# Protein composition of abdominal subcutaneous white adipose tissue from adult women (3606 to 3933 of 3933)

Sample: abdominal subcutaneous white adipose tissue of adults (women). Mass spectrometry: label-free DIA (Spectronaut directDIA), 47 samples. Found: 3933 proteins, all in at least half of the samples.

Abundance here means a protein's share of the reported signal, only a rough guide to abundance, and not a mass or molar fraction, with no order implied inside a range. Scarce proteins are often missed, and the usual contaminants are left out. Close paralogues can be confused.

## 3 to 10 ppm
• ABCD2
• ACOX3
• ADAM15
• ADISSP
• ADPRH
• ADSS2
• AKAP1
• ANG
• ANKLE2
• APAF1
• APLP2
• ARAP3
• ARHGAP21
• ARHGAP35
• ARHGEF40
• ARID1B
• ARID2
• ASCC3
• ATG12
• ATPAF2
• BLOC1S1
• BLTP1
• BNIP1
• BORCS6
• C4BPB
• C7
• CACNA1D
• CARD9
• CD38
• CD46
• CD99L2
• CDC23
• CDH6
• CDK17
• CDK4
• CDK5RAP1
• CDV3
• CHCHD6
• CHL1
• CHMP6
• CHMP7
• CIBAR1
• CIRBP
• CKMT1A
• CLNS1A
• CNN2
• COG5
• CPS1
• CPSF2
• CTSV
• DENND3
• DICER1
• DIP2B
• DNAJA4
• DNAJC8
• DOK1
• DPP9
• DRAP1
• DTX3L
• EBNA1BP2
• EFEMP2
• EIF2S2
• EIF4B
• EMC7
• ENTPD5
• EXD2
• F5
• F9
• FAM13A
• FGD4
• FHL3
• FIG4
• FLI1
• FNDC3B
• GABARAP
• GIPC1
• GLYR1
• GTF2E1
• HAAO
• HCLS1
• HDAC2
• HDAC7
• HDGF
• HEATR1
• HECA
• HOOK2
• HRC
• IFT140
• ILRUN
• IRAG1
• IRAK4
• IRF3
• IRS1
• ITGB5
• ITPR1
• ITSN2
• KIAA1191
• KIFBP
• KRT8
• LETMD1
• LGALS7
• LIG3
• LOXL3
• LPA
• LRRC25
• LRRFIP1
• LSR
• LTBP4
• LY75
• LYN
• MAIP1
• MED23
• MINDY1
• MIX23
• MRPL18
• MRPL27
• MRPS18A
• MRPS26
• MRPS27
• MT-ND4
• MTR
• MUC16
• MX2
• MYO1E
• NDUFAF7
• NOP10
• NOSTRIN
• NUDCD3
• NUDT14
• OMA1
• OSBPL11
• OSBPL3
• PAPSS1
• PARN
• PBRM1
• PCNP
• PCNT
• PDCL3
• PDE4DIP
• PDZD2
• PEX16
• PFKFB1
• PGAM2
• PGAM5
• PGM2L1
• PHAX
• PIK3CA
• PIK3CD
• PIPSL
• PISD
• PKP1
• PLCB3
• PLD1
• PLXNA1
• PNPLA8
• POLR1A
• PPHLN1
• PPID
• PPIH
• PRNP
• PRORP
• PROZ
• PTEN
• PTK2B
• PUM3
• PYCARD
• RAB5A
• RAB8A
• RAB8B
• RABEPK
• RAD21
• RBM3
• RBP1
• RCC1L
• RFESD
• RIOX2
• RNASE1
• RNASEL
• RNASET2
• RNF40
• RPF2
• RRP12
• RRP8
• RWDD1
• SAMD4A
• SDR39U1
• SEC24D
• SEH1L
• SF3A2
• SLC14A1
• SLC25A35
• SLK
• SMDT1
• SMG8
• SNRPB2
• SPCS3
• SRC
• SREBF1
• STAU1
• TAB1
• TAOK3
• TAP2
• TBC1D15
• TBC1D22A
• TCF12
• TCF25
• TCIRG1
• TENM4
• TES
• TMCC1
• TMED2
• TMEM120A
• TMEM132C
• TPCN1
• TRAPPC1
• TRIP11
• TRRAP
• TSC1
• TSG101
• TXNIP
• TXNL4A
• UBR1
• UBR2
• UBXN4
• USP11
• USP25
• UTP18
• VARS2
• WWP2
• WWTR1
• XRN2
• YTHDC1
• ZNF207

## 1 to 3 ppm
• ABCC9
• ACOT7
• ACP6
• AGA
• AHNAK2
• AMPD2
• ANAPC4
• ANAPC5
• ANKIB1
• APOL3
• ARMCX3
• BLTP3A
• BRIX1
• CA5B
• CAPN5
• CC2D1B
• CCDC127
• CCDC80
• CD209
• CFP
• COPS7B
• CRLF3
• CSTF2T
• CTH
• CUL7
• CUX1
• DCAF11
• ELOVL1
• FAM107B
• FNDC1
• GNG11
• GNL1
• INTS4
• IPO8
• JAK1
• JPT2
• KCMF1
• KDELR2
• KIF1C
• KNDC1
• KPNA3
• LRCH4
• MAEA
• MAPK14
• MAST4
• MID1
• MRPS22
• MRPS7
• MXRA7
• NAV1
• NCOR2
• NF2
• NME4
• PHKB
• PLA2G2A
• PLAA
• PLRG1
• PRMT9
• PTMA
• PTRH2
• RB1CC1
• RBPMS
• RBSN
• RIPOR1
• RNPC3
• RPS6KA1
• RRM1
• RTF1
• SARM1
• SYAP1
• SYK
• TANGO6
• TEX2
• TGFBR3
• UBR5
• UGGT2
• USP3
• USP32
• VIRMA
• WDR37
• WDR46
• YBX1
• ZFP36L1
• ZNF185

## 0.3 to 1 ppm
• ACER3
• ADAMTS5
• GYPA
• MRPS9
• NCCRP1
• NUB1
• RAC2
• RALGAPA1
• RNF20
• TRUB1
• VPS50